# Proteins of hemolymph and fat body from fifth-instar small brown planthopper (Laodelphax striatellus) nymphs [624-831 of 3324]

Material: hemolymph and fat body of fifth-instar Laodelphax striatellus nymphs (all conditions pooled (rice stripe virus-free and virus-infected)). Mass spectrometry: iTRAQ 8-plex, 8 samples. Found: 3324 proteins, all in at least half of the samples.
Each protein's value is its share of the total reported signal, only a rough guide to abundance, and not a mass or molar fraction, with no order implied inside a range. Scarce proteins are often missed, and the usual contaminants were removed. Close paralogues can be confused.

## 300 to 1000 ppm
KYR00779.1 phosphoenolpyruvate carboxykinase (Cluster-11001.0) from Tieghemostelium lacteum; AQP31364.1 heat shock protein 70-4 (Cluster-11213.0) from Nilaparvata lugens; XP_009055526.1 hypothetical protein LOTGIDRAFT_205662 (Cluster-11427.0) from Lottia gigantea; PIK38339.1 putative ribosomal protein P2 (Cluster-11596.0) from Apostichopus japonicus; XP_021339577.1 60S acidic ribosomal protein P0-like, partial (Cluster-11857.0) from Mizuhopecten yessoensis; PRP74781.1 hypothetical protein PROFUN_06642 (Cluster-12053.0) from Planoprotostelium fungivorum; XP_022205740.1 late histone H1-like (Cluster-12745.0) from Nilaparvata lugens; XP_021339532.1 60S ribosomal protein L1-B-like, partial (Cluster-1863.0) from Mizuhopecten yessoensis; AQT27096.1 putative acetolactate synthase, partial (Cluster-2382.0) from Nilaparvata lugens; XP_019633318.1 PREDICTED: glutamine--tRNA ligase-like isoform X2 (Cluster-2643.0) from Branchiostoma belcheri; XP_013757691.1 hypothetical protein AMSG_05621 (Cluster-2664.0) from Thecamonas trahens; XP_022833395.1 uncharacterized protein LOC111361257 (Cluster-3329.0) from Spodoptera litura; KJE89988.1 CDC10 protein (Cluster-3676.0) from Capsaspora owczarzaki; AEE61995.1 unknown (Cluster-3878.1) from Dendroctonus ponderosae; XP_011313830.1 PREDICTED: LOW QUALITY PROTEIN: uncharacterized protein LOC105273223 (Cluster-4062.0) from Fopius arisanus; EEB13564.1 triosephosphate isomerase, putative (Cluster-4086.0) from Pediculus humanus; PFX34121.1 60S ribosomal protein L12 (Cluster-4489.0) from Stylophora pistillata; ELT99437.1 hypothetical protein CAPTEDRAFT_157590 (Cluster-4609.0) from Capitella teleta; KPM02724.1 39S ribosomal protein L12, mitochondrial-like protein, partial (Cluster-4627.0) from Sarcoptes scabiei; XP_001633643.1 predicted protein (Cluster-4704.0) from Nematostella vectensis.
PFX24673.1 Ubiquitin-like modifier-activating enzyme 1 (Cluster-5136.0) from Stylophora pistillata; XP_021339492.1 40S ribosomal protein S17-B-like, partial (Cluster-5191.0) from Mizuhopecten yessoensis; XP_021339577.1 60S acidic ribosomal protein P0-like, partial (Cluster-5431.0) from Mizuhopecten yessoensis; OQR74223.1 electron transfer flavoprotein subunit beta-like (Cluster-5683.0) from Tropilaelaps mercedesae; EGI70237.1 Calmodulin (Cluster-6284.0) from Acromyrmex echinatior; KNC49793.1 hypothetical protein AMSG_06071 (Cluster-6672.0) from Thecamonas trahens; OWF36944.1 60S ribosomal protein L3 (Cluster-6808.0) from Mizuhopecten yessoensis; XP_004343487.1 malate dehydrogenase (Cluster-7104.0) from Capsaspora owczarzaki; ASV50720.1 ribosomal protein L20 (Cluster-7545.0) from Lissorhoptrus oryzophilus; XP_022188931.1 probable histone-binding protein Caf1 (Cluster-7591.10033) from Nilaparvata lugens; XP_022200444.1 hydroxysteroid dehydrogenase-like protein 2 (Cluster-7591.10195) from Nilaparvata lugens; XP_022191284.1 gamma-glutamyltranspeptidase 1-like isoform X1 (Cluster-7591.10338) from Nilaparvata lugens; XP_022196722.1 kelch domain-containing protein 4 (Cluster-7591.10482) from Nilaparvata lugens; XP_022207496.1 translocating chain-associated membrane protein 1 (Cluster-7591.10488) from Nilaparvata lugens; XP_016843084.1 PREDICTED: histone deacetylase 6 isoform X2 (Cluster-7591.10614) from Nasonia vitripennis; AQS60667.1 alpha-glucosidase family 31 (Cluster-7591.10691) from Sogatella furcifera; XP_014252659.1 AP-2 complex subunit mu (Cluster-7591.10845) from Cimex lectularius; XP_022191601.1 proteasome subunit beta type-6 (Cluster-7591.10918) from Nilaparvata lugens; PNF25287.1 Elongator complex protein 3 (Cluster-7591.10980) from Cryptotermes secundus; XP_022189852.1 lipid storage droplets surface-binding protein 1-like (Cluster-7591.11082) from Nilaparvata lugens.
XP_022196360.1 14-3-3 protein zeta isoform X1 (Cluster-7591.11292) from Nilaparvata lugens; ASL05018.1 nucleoside diphosphate kinase (Cluster-7591.11320) from Nilaparvata lugens; XP_022193833.1 uncharacterized protein LOC111051600 (Cluster-7591.11432) from Nilaparvata lugens; XP_022207610.1 cytosol aminopeptidase-like isoform X1 (Cluster-7591.11447) from Nilaparvata lugens; XP_022204224.1 peroxiredoxin-5, mitochondrial-like (Cluster-7591.11468) from Nilaparvata lugens; XP_022199187.1 40S ribosomal protein S26 (Cluster-7591.11526) from Nilaparvata lugens; XP_022192961.1 guanine nucleotide-binding protein G..I....G..S....G..T.. subunit beta-1 (Cluster-7591.11569) from Nilaparvata lugens; XP_022201233.1 cAMP-dependent protein kinase type II regulatory subunit (Cluster-7591.11586) from Nilaparvata lugens; APA34045.1 seminal fluid protein (Cluster-7591.11622) from Nilaparvata lugens; XP_022200227.1 LOW QUALITY PROTEIN: 60S acidic ribosomal protein P1 (Cluster-7591.11630) from Nilaparvata lugens; AUB45376.1 acetaldehyde dehydrogenase class 2 (Cluster-7591.11792) from Mastotermes darwiniensis; XP_022188857.1 cytochrome b-c1 complex subunit Rieske, mitochondrial-like (Cluster-7591.11898) from Nilaparvata lugens; XP_022203642.1 60S ribosomal protein L38 isoform X1 (Cluster-7591.11933) from Nilaparvata lugens; XP_022192312.1 serrate RNA effector molecule homolog isoform X1 (Cluster-7591.11939) from Nilaparvata lugens; XP_022196782.1 probable elongation factor 1-delta isoform X2 (Cluster-7591.11942) from Nilaparvata lugens; ANJ04668.1 14-3-3 protein epsilon (Cluster-7591.11959) from Nilaparvata lugens; XP_022185430.1 transmembrane emp24 domain-containing protein eca-like (Cluster-7591.12103) from Nilaparvata lugens; XP_022184886.1 uncharacterized protein LOC111044125 (Cluster-7591.12171) from Nilaparvata lugens; XP_014259621.1 surfeit locus protein 4 homolog (Cluster-7591.12221) from Cimex lectularius; XP_022202010.1 UDP-glucuronosyltransferase 2B18-like (Cluster-7591.12222) from Nilaparvata lugens.
XP_022200172.1 venom carboxylesterase-6-like (Cluster-7591.12277) from Nilaparvata lugens; XP_022202662.1 potential E3 ubiquitin-protein ligase ariadne-1-like (Cluster-7591.12306) from Nilaparvata lugens; XP_022200166.1 glutamate--cysteine ligase catalytic subunit (Cluster-7591.12353) from Nilaparvata lugens; XP_022183984.1 facilitated trehalose transporter Tret1-like isoform X1 (Cluster-7591.12390) from Nilaparvata lugens; XP_022192091.1 cytochrome b-c1 complex subunit 9 (Cluster-7591.12459) from Nilaparvata lugens; XP_022918458.1 methionine aminopeptidase 2 isoform X2 (Cluster-7591.12517) from Onthophagus taurus; XP_022190928.1 uncharacterized protein LOC111049215 (Cluster-7591.12550) from Nilaparvata lugens; XP_022193749.1 lipase 3-like (Cluster-7591.12702) from Nilaparvata lugens; XP_022184704.1 CDGSH iron-sulfur domain-containing protein 2 homolog (Cluster-7591.12756) from Nilaparvata lugens; XP_015121693.1 PREDICTED: ribose-phosphate pyrophosphokinase 1 isoform X1 (Cluster-7591.12850) from Diachasma alloeum; XP_022189785.1 cullin-2 (Cluster-7591.12955) from Nilaparvata lugens; XP_022197791.1 heterogeneous nuclear ribonucleoprotein 27C (Cluster-7591.12980) from Nilaparvata lugens; XP_012255934.1 uncharacterized protein LOC105685986 (Cluster-7591.13019) from Athalia rosae; XP_022199301.1 60S ribosomal protein L28-like (Cluster-7591.13092) from Nilaparvata lugens; PNF39734.1 Importin subunit beta-1, partial (Cluster-7591.13239) from Cryptotermes secundus; XP_022185132.1 transcriptional activator protein Pur-beta isoform X6 (Cluster-7591.13355) from Nilaparvata lugens; XP_022203252.1 mitochondrial pyruvate carrier 1-like (Cluster-7591.13403) from Nilaparvata lugens; XP_022199675.1 glycogenin-1-like (Cluster-7591.13421) from Nilaparvata lugens; AIN44107.1 ATP-binding cassette sub-family D member 3-like protein (Cluster-7591.13450) from Laodelphax striatellus; XP_018907203.1 PREDICTED: uncharacterized protein LOC109037149 isoform X2 (Cluster-7591.13489) from Bemisia tabaci.
CAB65310.1 ferritin subunit ..non-glycosylated.. (Cluster-7591.13524) from Nilaparvata lugens; XP_022206719.1 elongator complex protein 1, partial (Cluster-7591.13534) from Nilaparvata lugens; XP_021918593.1 GMP synthase [glutamine-hydrolyzing] isoform X3 (Cluster-7591.13581) from Zootermopsis nevadensis; AQW43016.1 alcohol dehydrogenase class-3 (Cluster-7591.13696) from Nilaparvata lugens; XP_022191333.1 lissencephaly-1 homolog (Cluster-7591.13726) from Nilaparvata lugens; XP_014254860.1 sulfide:quinone oxidoreductase, mitochondrial isoform X1 (Cluster-7591.13906) from Cimex lectularius; XP_022207675.1 mitochondrial import inner membrane translocase subunit TIM44 (Cluster-7591.14130) from Nilaparvata lugens; XP_014279171.1 protein transport protein Sec61 subunit alpha (Cluster-7591.14315) from Halyomorpha halys; BAJ78717.1 RNA polymerase II second largest subunit (Cluster-7591.14502) from Bemisia tabaci; XP_022200527.1 probable 28S ribosomal protein S26, mitochondrial (Cluster-7591.14685) from Nilaparvata lugens; XP_022196645.1 dolichyl-diphosphooligosaccharide--protein glycosyltransferase subunit STT3A-like (Cluster-7591.14691) from Nilaparvata lugens; XP_022202159.1 E3 ubiquitin-protein ligase UBR2 (Cluster-7591.14817) from Nilaparvata lugens; XP_022192947.1 septin-7 (Cluster-7591.14841) from Nilaparvata lugens; XP_022189884.1 probable serine--tRNA ligase, cytoplasmic isoform X1 (Cluster-7591.15855) from Nilaparvata lugens; XP_023716054.1 cullin-3-A (Cluster-7591.15967) from Cryptotermes secundus; XP_001601400.2 PREDICTED: methylcrotonoyl-CoA carboxylase subunit alpha, mitochondrial (Cluster-7591.16201) from Nasonia vitripennis; XP_022202236.1 superoxide dismutase (Cluster-7591.16413) from Nilaparvata lugens; XP_022193631.1 DNA topoisomerase I, mitochondrial isoform X2 (Cluster-7591.17201) from Nilaparvata lugens; XP_022200785.1 LOW QUALITY PROTEIN: carnitine O-palmitoyltransferase 1, liver isoform-like, partial (Cluster-7591.17384) from Nilaparvata lugens; XP_022186662.1 LOW QUALITY PROTEIN: ubiquitin thioesterase otubain-like (Cluster-7591.17431) from Nilaparvata lugens.
XP_022200960.1 3-hydroxyisobutyryl-CoA hydrolase, mitochondrial-like (Cluster-7591.18131) from Nilaparvata lugens; XP_022200281.1 protein SCO1 homolog, mitochondrial (Cluster-7591.18186) from Nilaparvata lugens; XP_022189967.1 chromatin-remodeling complex ATPase chain Iswi (Cluster-7591.18422) from Nilaparvata lugens; XP_022199639.1 inner nuclear membrane protein Man1 (Cluster-7591.18584) from Nilaparvata lugens; XP_022180732.1 V-type proton ATPase subunit C (Cluster-7591.18944) from Myzus persicae; XP_022187371.1 ras-related protein Rab-2A (Cluster-7591.18967) from Nilaparvata lugens; KDR13003.1 Serine-threonine kinase receptor-associated protein (Cluster-7591.18974) from Zootermopsis nevadensis; AJO25049.1 beta-N-acetylhexosaminidase (Cluster-7591.19234) from Nilaparvata lugens; XP_022201726.1 annulin-like (Cluster-7591.19249) from Nilaparvata lugens; XP_022187136.1 alpha-tocopherol transfer protein-like (Cluster-7591.19256) from Nilaparvata lugens; XP_018909101.1 PREDICTED: exportin-2 (Cluster-7591.19294) from Bemisia tabaci; BAF75351.1 vitellogenin (Cluster-7591.19744) from Nilaparvata lugens; KJE88540.1 ribosomal protein L24 (Cluster-7591.19804) from Capsaspora owczarzaki; XP_022198584.1 clathrin light chain isoform X2 (Cluster-7591.20122) from Nilaparvata lugens; XP_022187676.1 nicotinate phosphoribosyltransferase (Cluster-7591.20224) from Nilaparvata lugens; AIN44102.1 multidrug resistance-associated protein 1-like protein (Cluster-7591.20589) from Laodelphax striatellus; XP_017463639.1 PREDICTED: LOW QUALITY PROTEIN: cell division control protein 3-like, partial (Cluster-7591.20640) from Rhagoletis zephyria; EAL61209.1 60S ribosomal protein L6 (Cluster-7591.21690) from Dictyostelium discoideum; ABW23140.1 ribosomal protein rps7 (Cluster-7591.21704) from Arenicola marina; XP_022185604.1 monocarboxylate transporter 3-like (Cluster-7591.21800) from Nilaparvata lugens.
XP_022195946.1 39S ribosomal protein L44, mitochondrial-like (Cluster-7591.21872) from Nilaparvata lugens; XP_022198009.1 actin-related protein 2..3 complex subunit 2 (Cluster-7591.22362) from Nilaparvata lugens; XP_022193729.1 guanine nucleotide-binding protein subunit alpha homolog (Cluster-7591.22701) from Nilaparvata lugens; XP_022186070.1 ataxin-2-like protein (Cluster-7591.4327) from Nilaparvata lugens; XP_022202743.1 serine..arginine-rich splicing factor 1A (Cluster-7591.6104) from Nilaparvata lugens; XP_022185225.1 transcription elongation factor SPT6 isoform X1 (Cluster-7591.6188) from Nilaparvata lugens; XP_019871979.1 PREDICTED: isovaleryl-CoA dehydrogenase, mitochondrial (Cluster-7591.6730) from Aethina tumida; XP_022183911.1 methionine adenosyltransferase 2 subunit beta-like (Cluster-7591.6739) from Nilaparvata lugens; XP_022205728.1 mitochondrial 10-formyltetrahydrofolate dehydrogenase-like (Cluster-7591.6758) from Nilaparvata lugens; XP_022186065.1 transmembrane emp24 domain-containing protein 2 (Cluster-7591.6853) from Nilaparvata lugens; XP_022207810.1 poly (Cluster-7591.719) from Nilaparvata lugens; XP_022191858.1 FERM domain-containing protein 5 isoform X1 (Cluster-7591.7851) from Nilaparvata lugens; XP_022187395.1 helicase SKI2W (Cluster-7591.824) from Nilaparvata lugens; XP_022187771.1 heterogeneous nuclear ribonucleoprotein A1, A2..B1 homolog (Cluster-7591.8529) from Nilaparvata lugens; XP_014281714.1 protein amalgam-like isoform X3 (Cluster-7591.9110) from Halyomorpha halys; XP_022189095.1 transmembrane emp24 domain-containing protein bai (Cluster-7591.9457) from Nilaparvata lugens; APA33870.1 seminal fluid protein (Cluster-7591.9755) from Nilaparvata lugens; XP_022199905.1 60S ribosomal protein L12 (Cluster-7591.9795) from Nilaparvata lugens; XP_022203833.1 uncharacterized protein LOC111060473 (Cluster-7591.9798) from Nilaparvata lugens; XP_638739.1 ABC transporter-related protein (Cluster-7685.0) from Dictyostelium discoideum.
XP_015760825.1 PREDICTED: 60S ribosomal protein L10-like (Cluster-7724.0) from Acropora digitifera; XP_022194703.1 NAD..P.. transhydrogenase, mitochondrial-like, partial (Cluster-8910.0) from Nilaparvata lugens; XP_022194630.1 glucose 1,6-bisphosphate synthase (Cluster-9199.0) from Nilaparvata lugens; XP_021339532.1 60S ribosomal protein L1-B-like, partial (Cluster-9247.0) from Mizuhopecten yessoensis; KYQ91199.1 glycosyltransferase (Cluster-9505.0) from Tieghemostelium lacteum; AST35957.1 histone 4, partial (Cluster-9704.0) from Porites lobata; XP_004343487.1 malate dehydrogenase (Cluster-9754.0) from Capsaspora owczarzaki; XP_014231695.1 eukaryotic initiation factor 4A-I isoform X1 (Cluster-9902.1) from Trichogramma pretiosum; sp_Q8JYK0_VP5_FDVS Uncharacterized protein VP5 (S5) from Fiji disease virus; sp_Q6P6V7_TCAF3_RAT TRPM8 channel-associated factor 3 (Tcaf3) from Rattus norvegicus; sp_Q9X0Y1_P1254_THEMA Phosphorylated carbohydrates phosphatase TM_1254 (TM_1254) from Thermotoga maritima.

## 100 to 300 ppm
KNC80603.1 hypothetical protein SARC_07039 (Cluster-10156.2) from Sphaeroforma arctica; Cluster-11319.0 from Anopheles gambiae; XP_022196033.1 mitochondrial 2-oxoglutarate..malate carrier protein (Cluster-1146.0) from Nilaparvata lugens; XP_023215567.1 40S ribosomal protein S6-like (Cluster-1570.0) from Centruroides sculpturatus; XP_009056696.1 hypothetical protein LOTGIDRAFT_190512 (Cluster-3013.0) from Lottia gigantea; CBY15108.1 unnamed protein product (Cluster-3071.0) from Oikopleura dioica; XP_002160899.1 PREDICTED: S-phase kinase-associated protein 1 (Cluster-4331.0) from Hydra vulgaris; PRP76474.1 hypothetical protein PROFUN_15134 (Cluster-612.0) from Planoprotostelium fungivorum; XP_004226861.1 PREDICTED: 60S ribosomal protein L9 (Cluster-6461.0) from Ciona intestinalis; OWF36970.1 40S ribosomal protein S0 (Cluster-668.0) from Mizuhopecten yessoensis; EAL61209.1 60S ribosomal protein L6 (Cluster-6713.0) from Dictyostelium discoideum; XP_022204672.1 probable mitochondrial transport protein fsf1 (Cluster-7177.0) from Nilaparvata lugens; XP_003387703.1 PREDICTED: ras-related protein Rab-5C-like (Cluster-758.0) from Amphimedon queenslandica; XP_022198868.1 signal peptidase complex subunit 3 (Cluster-7591.10158) from Nilaparvata lugens; XP_022188701.1 tumor suppressor candidate 3 (Cluster-7591.11017) from Nilaparvata lugens; XP_022199182.1 NADH dehydrogenase [ubiquinone] 1 beta subcomplex subunit 5, mitochondrial-like (Cluster-7591.11758) from Nilaparvata lugens; XP_022196962.1 probable phospholipid hydroperoxide glutathione peroxidase (Cluster-7591.11876) from Nilaparvata lugens; XP_022183857.1 protein disulfide-isomerase (Cluster-7591.11989) from Nilaparvata lugens; XP_022188956.1 uncharacterized protein LOC111047502 (Cluster-7591.12259) from Nilaparvata lugens; XP_022185366.1 proteasome subunit alpha type-7 (Cluster-7591.12944) from Nilaparvata lugens; XP_022188222.1 aldose 1-epimerase-like (Cluster-7591.12975) from Nilaparvata lugens; XP_022185581.1 nuclear pore complex protein Nup107 (Cluster-7591.14205) from Nilaparvata lugens; XP_023711925.1 aldose reductase-like (Cluster-7591.14356) from Cryptotermes secundus; XP_022197920.1 fatty acyl-CoA reductase 1-like (Cluster-7591.15295) from Nilaparvata lugens; XP_018917827.1 PREDICTED: cytosolic purine 5'-nucleotidase isoform X3 (Cluster-7591.15665) from Bemisia tabaci; CAP32718.1 Protein CBR-RPL-11.2 (Cluster-7591.16026) from Caenorhabditis briggsae; XP_021927740.1 probable phosphorylase b kinase regulatory subunit beta isoform X2 (Cluster-7591.16056) from Zootermopsis nevadensis.
XP_022185247.1 heat shock protein 75 kDa, mitochondrial (Cluster-7591.16757) from Nilaparvata lugens; XP_023701993.1 116 kDa U5 small nuclear ribonucleoprotein component (Cluster-7591.17127) from Cryptotermes secundus; XP_021941453.1 LOW QUALITY PROTEIN: ubiquitin conjugation factor E4 B (Cluster-7591.17939) from Zootermopsis nevadensis; ASL05041.1 endoplasmic reticulum resident protein 44 (Cluster-7591.17991) from Nilaparvata lugens; XP_023719573.1 RRP12-like protein (Cluster-7591.18088) from Cryptotermes secundus; XP_022198058.1 OCIA domain-containing protein 1 isoform X1 (Cluster-7591.18982) from Nilaparvata lugens; PNF17678.1 TraB domain-containing protein (Cluster-7591.19086) from Cryptotermes secundus; XP_022208038.1 catenin alpha isoform X4 (Cluster-7591.19729) from Nilaparvata lugens; XP_022203123.1 cleft lip and palate transmembrane protein 1-like protein (Cluster-7591.19740) from Nilaparvata lugens; XP_022112629.1 25S rRNA ..cytosine-C..5....-methyltransferase nop2 (Cluster-7591.19824) from Pieris rapae; XP_022190406.1 adipocyte plasma membrane-associated protein-like (Cluster-7591.19973) from Nilaparvata lugens; PCG80403.1 hypothetical protein B5V51_8037 (Cluster-7591.20063) from Heliothis virescens; XP_022204655.1 anion exchange protein 2-like, partial (Cluster-7591.20518) from Nilaparvata lugens; XP_014601119.1 PREDICTED: vesicular integral-membrane protein VIP36 (Cluster-7591.20560) from Polistes canadensis; XP_022204239.1 nicastrin-like (Cluster-7591.22149) from Nilaparvata lugens; XP_022204033.1 LOW QUALITY PROTEIN: probable glycosidase crf1, partial (Cluster-7591.22855) from Nilaparvata lugens; XP_022200972.1 non-lysosomal glucosylceramidase (Cluster-7591.2670) from Nilaparvata lugens; KRT85898.1 hypothetical protein AMK59_2684 (Cluster-7591.3318) from Oryctes borbonicus; XP_024218765.1 FERM, ARHGEF and pleckstrin domain-containing protein 1 (Cluster-7591.4760) from Halyomorpha halys; XP_022194089.1 acyl-CoA dehydrogenase family member 9, mitochondrial-like (Cluster-7591.4777) from Nilaparvata lugens; OWF36976.1 60S ribosomal protein L8 (Cluster-7591.4944) from Mizuhopecten yessoensis; ODN02683.1 60S ribosomal protein L17 (Cluster-7591.5040) from Orchesella cincta; XP_022188716.1 ATP-dependent zinc metalloprotease YME1 homolog (Cluster-7591.5256) from Nilaparvata lugens; AEE63152.1 unknown (Cluster-7591.5376) from Dendroctonus ponderosae; XP_023707516.1 disco-interacting protein 2 isoform X2 (Cluster-7591.5815) from Cryptotermes secundus; AIY24303.1 Argonaute 2 (Cluster-7591.8576) from Laodelphax striatellus; AFA41503.1 stau (Cluster-7591.9144) from Laodelphax striatellus.
XP_022202073.1 cytochrome b-c1 complex subunit 8 (Cluster-7591.9887) from Nilaparvata lugens; PIK39588.1 putative 40S ribosomal protein S3 (Cluster-842.0) from Apostichopus japonicus; XP_021339565.1 60S ribosomal protein L5-like, partial (Cluster-9168.0) from Mizuhopecten yessoensis.